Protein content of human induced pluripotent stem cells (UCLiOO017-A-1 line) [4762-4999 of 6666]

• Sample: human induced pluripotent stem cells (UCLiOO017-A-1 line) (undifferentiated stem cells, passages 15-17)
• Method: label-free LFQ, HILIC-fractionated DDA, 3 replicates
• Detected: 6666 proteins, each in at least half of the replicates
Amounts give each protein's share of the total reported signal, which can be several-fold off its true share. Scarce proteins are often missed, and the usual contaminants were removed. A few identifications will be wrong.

| Rank | Gene name | Protein | Share (ppm) | Seen in |
| --- | --- | --- | --- | --- |
| 4762 | ALG11 | GDP-Man:Man(3)GlcNAc(2)-PP-Dol alpha-1,2-mannosyltransferase | 14 | 3/3 |
| 4763 | NR6A1 | Nuclear receptor subfamily 6 group A member 1 | 14 | 3/3 |
| 4764 | DNMBP | Dynamin-binding protein | 14 | 3/3 |
| 4765 | EYA3 | Protein phosphatase EYA3 | 14 | 3/3 |
| 4766 | MORF4L2 | Mortality factor 4-like protein 2 | 14 | 3/3 |
| 4767 | PRKAB2 | 5'-AMP-activated protein kinase subunit beta-2 | 14 | 3/3 |
| 4768 | BRSK2 | Serine/threonine-protein kinase BRSK2 | 14 | 3/3 |
| 4769 | TOR1B | Torsin-1B | 14 | 3/3 |
| 4770 | INTS12 | Integrator complex subunit 12 | 14 | 3/3 |
| 4771 | MED23 | Mediator of RNA polymerase II transcription subunit 23 | 14 | 3/3 |
| 4772 | NDUFS8 | NADH dehydrogenase [ubiquinone] iron-sulfur protein 8, mitochondrial | 14 | 3/3 |
| 4773 | FAM91A1 | Protein FAM91A1 | 14 | 3/3 |
| 4774 | PPP1R1B | Protein phosphatase 1 regulatory subunit 1B | 14 | 3/3 |
| 4775 | CTNNAL1 | Alpha-catulin | 14 | 3/3 |
| 4776 | MED28 | Mediator of RNA polymerase II transcription subunit 28 | 14 | 3/3 |
| 4777 | TMEM223 | Transmembrane protein 223 | 14 | 3/3 |
| 4778 | VARS2 | Valine--tRNA ligase, mitochondrial | 14 | 3/3 |
| 4779 | HEATR3 | HEAT repeat-containing protein 3 | 14 | 3/3 |
| 4780 | ITFG1 | T-cell immunomodulatory protein | 14 | 3/3 |
| 4781 | EBAG9 | Receptor-binding cancer antigen expressed on SiSo cells | 14 | 3/3 |
| 4782 | LMF2 | Lipase maturation factor 2 | 14 | 3/3 |
| 4783 | CDC42BPA | Serine/threonine-protein kinase MRCK alpha | 14 | 3/3 |
| 4784 | TUT4 | Terminal uridylyltransferase 4 | 14 | 3/3 |
| 4785 | CACNA2D2 | Voltage-dependent calcium channel subunit alpha-2/delta-2 | 14 | 3/3 |
| 4786 | RAB11FIP5 | Rab11 family-interacting protein 5 | 14 | 3/3 |
| 4787 | UBE2G2 | Ubiquitin-conjugating enzyme E2 G2 | 14 | 3/3 |
| 4788 | MADD | MAP kinase-activating death domain protein | 14 | 3/3 |
| 4789 | MGST1 | Microsomal glutathione S-transferase 1 | 14 | 3/3 |
| 4790 | POFUT2 | GDP-fucose protein O-fucosyltransferase 2 | 14 | 3/3 |
| 4791 | HMGCL | Hydroxymethylglutaryl-CoA lyase, mitochondrial | 14 | 3/3 |
| 4792 | ASRGL1 | Isoaspartyl peptidase/L-asparaginase | 14 | 3/3 |
| 4793 | CYTH2 | Cytohesin-2 | 14 | 3/3 |
| 4794 | CPSF4 | Cleavage and polyadenylation specificity factor subunit 4 | 14 | 3/3 |
| 4795 | GLRX | Glutaredoxin-1 | 14 | 3/3 |
| 4796 | SLC6A6 | Sodium- and chloride-dependent taurine transporter | 14 | 3/3 |
| 4797 | ACBD5 | Acyl-CoA-binding domain-containing protein 5 | 14 | 3/3 |
| 4798 | PURB | Transcriptional regulator protein Pur-beta | 14 | 2/3 |
| 4799 | RNF114 | E3 ubiquitin-protein ligase RNF114 | 14 | 3/3 |
| 4800 | EPHB2 | Ephrin type-B receptor 2 | 14 | 3/3 |
| 4801 | CDC6 | Cell division control protein 6 homolog | 14 | 3/3 |
| 4802 | SLBP | Histone RNA hairpin-binding protein | 14 | 3/3 |
| 4803 | MGMT | Methylated-DNA--protein-cysteine methyltransferase | 14 | 3/3 |
| 4804 | MYO10 | Unconventional myosin-X | 14 | 3/3 |
| 4805 | APOOL | MICOS complex subunit MIC27 | 14 | 3/3 |
| 4806 | ZBTB3 | Zinc finger and BTB domain-containing protein 3 | 14 | 3/3 |
| 4807 | SMAD5 | Mothers against decapentaplegic homolog 5 | 14 | 3/3 |
| 4808 | USP54 | Ubiquitin carboxyl-terminal hydrolase 54 | 14 | 3/3 |
| 4809 | CARNMT1 | Carnosine N-methyltransferase | 14 | 3/3 |
| 4810 | LGMN | Legumain | 14 | 3/3 |
| 4811 | EHD2 | EH domain-containing protein 2 | 14 | 3/3 |
| 4812 | QRSL1 | Glutamyl-tRNA(Gln) amidotransferase subunit A, mitochondrial | 14 | 3/3 |
| 4813 | TMEM201 | Transmembrane protein 201 | 14 | 3/3 |
| 4814 | S100A16 | Protein S100-A16 | 14 | 3/3 |
| 4815 | FAM114A1 | Protein NOXP20 | 14 | 3/3 |
| 4816 | TRPT1 | tRNA 2'-phosphotransferase 1 | 14 | 3/3 |
| 4817 | MRGBP | MRG/MORF4L-binding protein | 14 | 3/3 |
| 4818 | GALNT16 | Polypeptide N-acetylgalactosaminyltransferase 16 | 14 | 3/3 |
| 4819 | LTBP1 | Latent-transforming growth factor beta-binding protein 1 | 14 | 3/3 |
| 4820 | ID1 | DNA-binding protein inhibitor ID-1 | 14 | 3/3 |
| 4821 | GPBP1L1 | Vasculin-like protein 1 | 14 | 3/3 |
| 4822 | TRIM22 | E3 ubiquitin-protein ligase TRIM22 | 14 | 3/3 |
| 4823 | CHML | Rab proteins geranylgeranyltransferase component A 2 | 14 | 3/3 |
| 4824 | ARSK | Arylsulfatase K | 14 | 3/3 |
| 4825 | C1orf52 | UPF0690 protein C1orf52 | 14 | 3/3 |
| 4826 | AK6 | Adenylate kinase isoenzyme 6 | 14 | 3/3 |
| 4827 | ATP2B3 | Plasma membrane calcium-transporting ATPase 3 | 14 | 2/3 |
| 4828 | KDSR | 3-ketodihydrosphingosine reductase | 14 | 3/3 |
| 4829 | BCL7B | B-cell CLL/lymphoma 7 protein family member B | 14 | 3/3 |
| 4830 | GABARAPL1 | Gamma-aminobutyric acid receptor-associated protein-like 1 | 14 | 2/3 |
| 4831 | HYAL2 | Hyaluronidase-2 | 14 | 2/3 |
| 4832 | MAPK7 | Mitogen-activated protein kinase 7 | 14 | 3/3 |
| 4833 | KDM5B | Lysine-specific demethylase 5B | 14 | 3/3 |
| 4834 | STON1 | Stonin-1 | 14 | 3/3 |
| 4835 | FAAP100 | Fanconi anemia core complex-associated protein 100 | 14 | 3/3 |
| 4836 | TAF1 | Transcription initiation factor TFIID subunit 1 | 14 | 3/3 |
| 4837 | SIX5 | Homeobox protein SIX5 | 14 | 3/3 |
| 4838 | PUDP | Pseudouridine-5'-phosphatase | 14 | 3/3 |
| 4839 | RHBDD1 | Rhomboid-related protein 4 | 14 | 3/3 |
| 4840 | CCNYL1 | Cyclin-Y-like protein 1 | 14 | 3/3 |
| 4841 | ALKBH5 | RNA demethylase ALKBH5 | 14 | 3/3 |
| 4842 | APOL2 | Apolipoprotein L2 | 13 | 3/3 |
| 4843 | PNPO | Pyridoxine-5'-phosphate oxidase | 13 | 3/3 |
| 4844 | IFT88 | Intraflagellar transport protein 88 homolog | 13 | 3/3 |
| 4845 | URB2 | Unhealthy ribosome biogenesis protein 2 homolog | 13 | 3/3 |
| 4846 | L3MBTL3 | Lethal(3)malignant brain tumor-like protein 3 | 13 | 3/3 |
| 4847 | ATRN | Attractin | 13 | 3/3 |
| 4848 | SMTN | Smoothelin | 13 | 3/3 |
| 4849 | PTER | N-acetyltaurine hydrolase | 13 | 3/3 |
| 4850 | ZBTB24 | Zinc finger and BTB domain-containing protein 24 | 13 | 3/3 |
| 4851 | TRAF2 | TNF receptor-associated factor 2 | 13 | 3/3 |
| 4852 | SIK3 | Serine/threonine-protein kinase SIK3 | 13 | 3/3 |
| 4853 | CEP76 | Centrosomal protein of 76 kDa | 13 | 3/3 |
| 4854 | LRCH2 | Leucine-rich repeat and calponin homology domain-containing protein 2 | 13 | 3/3 |
| 4855 | SERPINF1 | Pigment epithelium-derived factor | 13 | 3/3 |
| 4856 | THAP12 | 52 kDa repressor of the inhibitor of the protein kinase | 13 | 3/3 |
| 4857 | HMGCR | 3-hydroxy-3-methylglutaryl-coenzyme A reductase | 13 | 3/3 |
| 4858 | PELI1 | E3 ubiquitin-protein ligase pellino homolog 1 | 13 | 3/3 |
| 4859 | KMT2C | Histone-lysine N-methyltransferase 2C | 13 | 3/3 |
| 4860 | SMC1B | Structural maintenance of chromosomes protein 1B | 13 | 3/3 |
| 4861 | ZFP36L2 | mRNA decay activator protein ZFP36L2 | 13 | 3/3 |
| 4862 | OPLAH | 5-oxoprolinase | 13 | 3/3 |
| 4863 | ETNK1 | Ethanolamine kinase 1 | 13 | 3/3 |
| 4864 | GNG5 | Guanine nucleotide-binding protein G(I)/G(S)/G(O) subunit gamma-5 | 13 | 3/3 |
| 4865 | TBC1D16 | TBC1 domain family member 16 | 13 | 3/3 |
| 4866 | SLC38A1 | Sodium-coupled neutral amino acid symporter 1 | 13 | 3/3 |
| 4867 | SALL3 | Sal-like protein 3 | 13 | 3/3 |
| 4868 | OSBPL3 | Oxysterol-binding protein-related protein 3 | 13 | 3/3 |
| 4869 | TOMM5 | Mitochondrial import receptor subunit TOM5 homolog | 13 | 3/3 |
| 4870 | NDE1 | Nuclear distribution protein nudE homolog 1 | 13 | 3/3 |
| 4871 | PDLIM3 | PDZ and LIM domain protein 3 | 13 | 3/3 |
| 4872 | APC | Adenomatous polyposis coli protein | 13 | 3/3 |
| 4873 | UBR3 | E3 ubiquitin-protein ligase UBR3 | 13 | 3/3 |
| 4874 | MTERF3 | Transcription termination factor 3, mitochondrial | 13 | 3/3 |
| 4875 | AKT1S1 | Proline-rich AKT1 substrate 1 | 13 | 3/3 |
| 4876 | ENOSF1 | Mitochondrial enolase superfamily member 1 | 13 | 3/3 |
| 4877 | LINGO1 | Leucine-rich repeat and immunoglobulin-like domain-containing nogo receptor-interacting protein 1 | 13 | 2/3 |
| 4878 | IQCB1 | IQ calmodulin-binding motif-containing protein 1 | 13 | 3/3 |
| 4879 | ZNF511 | Zinc finger protein 511 | 13 | 3/3 |
| 4880 | STAM2 | Signal transducing adapter molecule 2 | 13 | 3/3 |
| 4881 | FAM117B | Protein FAM117B | 13 | 3/3 |
| 4882 | NAA40 | N-alpha-acetyltransferase 40 | 13 | 3/3 |
| 4883 | COL5A2 | Collagen alpha-2(V) chain | 13 | 3/3 |
| 4884 | CDK6 | Cyclin-dependent kinase 6 | 13 | 3/3 |
| 4885 | LYRM4 | LYR motif-containing protein 4 | 13 | 3/3 |
| 4886 | PCOLCE | Procollagen C-endopeptidase enhancer 1 | 13 | 2/3 |
| 4887 | RASA2 | Ras GTPase-activating protein 2 | 13 | 3/3 |
| 4888 | TMEM126A | Transmembrane protein 126A | 13 | 3/3 |
| 4889 | MRPL34 | Large ribosomal subunit protein bL34m | 13 | 3/3 |
| 4890 | CAND2 | Cullin-associated NEDD8-dissociated protein 2 | 13 | 3/3 |
| 4891 | GPRIN1 | G protein-regulated inducer of neurite outgrowth 1 | 13 | 3/3 |
| 4892 | TSEN34 | tRNA-splicing endonuclease subunit Sen34 | 13 | 3/3 |
| 4893 | C8orf33 | UPF0488 protein C8orf33 | 13 | 3/3 |
| 4894 | CASTOR2 | Cytosolic arginine sensor for mTORC1 subunit 2 | 13 | 3/3 |
| 4895 | NOL12 | Nucleolar protein 12 | 13 | 3/3 |
| 4896 | NHSL1 | NHS-like protein 1 | 13 | 3/3 |
| 4897 | TPST2 | Protein-tyrosine sulfotransferase 2 | 13 | 3/3 |
| 4898 | MLF1 | Myeloid leukemia factor 1 | 13 | 3/3 |
| 4899 | P3H4 | Endoplasmic reticulum protein SC65 | 13 | 3/3 |
| 4900 | MRPS28 | Small ribosomal subunit protein bS1m | 13 | 3/3 |
| 4901 | NOCT | Nocturnin | 13 | 3/3 |
| 4902 | HABP4 | Intracellular hyaluronan-binding protein 4 | 13 | 3/3 |
| 4903 | GPR107 | Protein GPR107 | 13 | 3/3 |
| 4904 | SYNJ2 | Synaptojanin-2 | 13 | 3/3 |
| 4905 | IP6K1 | Inositol hexakisphosphate kinase 1 | 13 | 3/3 |
| 4906 | H1-6 | Histone H1t | 13 | 3/3 |
| 4907 | SKA1 | SKA complex subunit 1 | 13 | 3/3 |
| 4908 | RTL8C/RTL8B | Retrotransposon Gag-like protein 8C | 13 | 3/3 |
| 4909 | PTGIS | Prostacyclin synthase | 13 | 3/3 |
| 4910 | MSTO1 | Protein misato homolog 1 | 13 | 3/3 |
| 4911 | SGO2 | Shugoshin 2 | 13 | 3/3 |
| 4912 | CTU2 | Cytoplasmic tRNA 2-thiolation protein 2 | 13 | 3/3 |
| 4913 | SNX18 | Sorting nexin-18 | 13 | 3/3 |
| 4914 | CADM4 | Cell adhesion molecule 4 | 13 | 3/3 |
| 4915 | MTCL2 | Microtubule cross-linking factor 2 | 13 | 3/3 |
| 4916 | NT5C | 5'(3')-deoxyribonucleotidase, cytosolic type | 13 | 3/3 |
| 4917 | COG1 | Conserved oligomeric Golgi complex subunit 1 | 13 | 3/3 |
| 4918 | RPS24 | Small ribosomal subunit protein eS24 | 13 | 3/3 |
| 4919 | ITGA2 | Integrin alpha-2 | 13 | 3/3 |
| 4920 | TRMT11 | tRNA (guanine(10)-N(2))-methyltransferase TRMT11 | 13 | 3/3 |
| 4921 | HS2ST1 | Heparan sulfate 2-O-sulfotransferase 1 | 13 | 3/3 |
| 4922 | BRMS1 | Breast cancer metastasis-suppressor 1 | 13 | 3/3 |
| 4923 | TFDP1 | Transcription factor Dp-1 | 13 | 3/3 |
| 4924 | HAGH | Hydroxyacylglutathione hydrolase, mitochondrial | 13 | 3/3 |
| 4925 | ZSCAN18 | Zinc finger and SCAN domain-containing protein 18 | 13 | 3/3 |
| 4926 | ZNF460 | Zinc finger protein 460 | 13 | 3/3 |
| 4927 | ZNF8 | Zinc finger protein 8 | 13 | 3/3 |
| 4928 | SESN2 | Sestrin-2 | 13 | 3/3 |
| 4929 | VPS41 | Vacuolar protein sorting-associated protein 41 homolog | 13 | 3/3 |
| 4930 | HYPK | Huntingtin-interacting protein K | 13 | 3/3 |
| 4931 | INPP4A | Inositol polyphosphate-4-phosphatase type I A | 13 | 3/3 |
| 4932 | COL26A1 | Collagen alpha-1(XXVI) chain | 13 | 3/3 |
| 4933 | TRIM26 | Tripartite motif-containing protein 26 | 13 | 3/3 |
| 4934 | DDA1 | DET1- and DDB1-associated protein 1 | 13 | 3/3 |
| 4935 | ANKRD40 | Ankyrin repeat domain-containing protein 40 | 13 | 3/3 |
| 4936 | PISD | Phosphatidylserine decarboxylase proenzyme, mitochondrial | 13 | 3/3 |
| 4937 | IL17RD | Interleukin-17 receptor D | 13 | 2/3 |
| 4938 | TRAPPC1 | Trafficking protein particle complex subunit 1 | 13 | 3/3 |
| 4939 | EEF1AKMT4 | EEF1A lysine methyltransferase 4 | 13 | 3/3 |
| 4940 | VPS39 | Vam6/Vps39-like protein | 13 | 3/3 |
| 4941 | RBM45 | RNA-binding protein 45 | 13 | 3/3 |
| 4942 | GPX4 | Phospholipid hydroperoxide glutathione peroxidase GPX4 | 13 | 3/3 |
| 4943 | C11orf68 | UPF0696 protein C11orf68 | 13 | 3/3 |
| 4944 | ZKSCAN8 | Zinc finger protein with KRAB and SCAN domains 8 | 13 | 3/3 |
| 4945 | GORAB | RAB6-interacting golgin | 13 | 3/3 |
| 4946 | TMX4 | Thioredoxin-related transmembrane protein 4 | 13 | 3/3 |
| 4947 | PITPNM1 | Membrane-associated phosphatidylinositol transfer protein 1 | 13 | 2/3 |
| 4948 | KLHDC2 | Kelch domain-containing protein 2 | 13 | 3/3 |
| 4949 | PLA2G15 | Lysosomal phospholipase A and acyltransferase | 13 | 3/3 |
| 4950 | RP2 | Protein XRP2 | 13 | 3/3 |
| 4951 | ZZEF1 | Zinc finger ZZ-type and EF-hand domain-containing protein 1 | 13 | 3/3 |
| 4952 | AUH | Methylglutaconyl-CoA hydratase, mitochondrial | 13 | 3/3 |
| 4953 | TSFM | Elongation factor Ts, mitochondrial | 13 | 2/3 |
| 4954 | BPGM | Bisphosphoglycerate mutase | 13 | 3/3 |
| 4955 | CUEDC2 | CUE domain-containing protein 2 | 13 | 3/3 |
| 4956 | POLR2I | DNA-directed RNA polymerase II subunit RPB9 | 13 | 3/3 |
| 4957 | EPS8L2 | Epidermal growth factor receptor kinase substrate 8-like protein 2 | 12 | 3/3 |
| 4958 | H0YC42 | Tumor protein D52 | 12 | 2/3 |
| 4959 | NCOA3 | Nuclear receptor coactivator 3 | 12 | 3/3 |
| 4960 | ANAPC2 | Anaphase-promoting complex subunit 2 | 12 | 3/3 |
| 4961 | TTC21B | Tetratricopeptide repeat protein 21B | 12 | 3/3 |
| 4962 | TTC9 | Tetratricopeptide repeat protein 9A | 12 | 3/3 |
| 4963 | SPINT2 | Kunitz-type protease inhibitor 2 | 12 | 3/3 |
| 4964 | PTDSS1 | Phosphatidylserine synthase 1 | 12 | 3/3 |
| 4965 | TRIM21 | E3 ubiquitin-protein ligase TRIM21 | 12 | 3/3 |
| 4966 | UBL4A | Ubiquitin-like protein 4A | 12 | 3/3 |
| 4967 | ATXN3 | Ataxin-3 | 12 | 3/3 |
| 4968 | EXOSC1 | Exosome complex component CSL4 | 12 | 3/3 |
| 4969 | MIS12 | Protein MIS12 homolog | 12 | 3/3 |
| 4970 | RABEPK | Rab9 effector protein with kelch motifs | 12 | 3/3 |
| 4971 | BRWD1 | Bromodomain and WD repeat-containing protein 1 | 12 | 3/3 |
| 4972 | DIPK2A | Divergent protein kinase domain 2A | 12 | 3/3 |
| 4973 | ALG6 | Dolichyl pyrophosphate Man9GlcNAc2 alpha-1,3-glucosyltransferase | 12 | 3/3 |
| 4974 | NFX1 | Transcriptional repressor NF-X1 | 12 | 3/3 |
| 4975 | TCAF1 | TRPM8 channel-associated factor 1 | 12 | 3/3 |
| 4976 | PTOV1 | Prostate tumor-overexpressed gene 1 protein | 12 | 3/3 |
| 4977 | NEURL4 | Neuralized-like protein 4 | 12 | 3/3 |
| 4978 | PPP1CB | Serine/threonine-protein phosphatase PP1-beta catalytic subunit | 12 | 3/3 |
| 4979 | SRSF4 | Serine/arginine-rich splicing factor 4 | 12 | 3/3 |
| 4980 | PDK2 | [Pyruvate dehydrogenase (acetyl-transferring)] kinase isozyme 2, mitochondrial | 12 | 3/3 |
| 4981 | TNS3 | Tensin-3 | 12 | 3/3 |
| 4982 | DDX25 | ATP-dependent RNA helicase DDX25 | 12 | 3/3 |
| 4983 | ZNF770 | Zinc finger protein 770 | 12 | 3/3 |
| 4984 | RABEP2 | Rab GTPase-binding effector protein 2 | 12 | 3/3 |
| 4985 | INPP5K | Inositol polyphosphate 5-phosphatase K | 12 | 3/3 |
| 4986 | SESTD1 | SEC14 domain and spectrin repeat-containing protein 1 | 12 | 3/3 |
| 4987 | KIF3C | Kinesin-like protein KIF3C | 12 | 3/3 |
| 4988 | THAP4 | Peroxynitrite isomerase THAP4 | 12 | 3/3 |
| 4989 | SLC44A2 | Choline transporter-like protein 2 | 12 | 3/3 |
| 4990 | TTC17 | Tetratricopeptide repeat protein 17 | 12 | 3/3 |
| 4991 | KSR1 | Kinase suppressor of Ras 1 | 12 | 3/3 |
| 4992 | OLFM2 | Noelin-2 | 12 | 3/3 |
| 4993 | LARGE2 | Xylosyl- and glucuronyltransferase LARGE2 | 12 | 3/3 |
| 4994 | ARHGAP4 | Rho GTPase-activating protein 4 | 12 | 3/3 |
| 4995 | ULK1 | Serine/threonine-protein kinase ULK1 | 12 | 3/3 |
| 4996 | SLC38A10 | Solute carrier family 38 member 10 | 12 | 3/3 |
| 4997 | LCLAT1 | Lysocardiolipin acyltransferase 1 | 12 | 3/3 |
| 4998 | MED4 | Mediator of RNA polymerase II transcription subunit 4 | 12 | 3/3 |
| 4999 | RUFY1 | RUN and FYVE domain-containing protein 1 | 12 | 3/3 |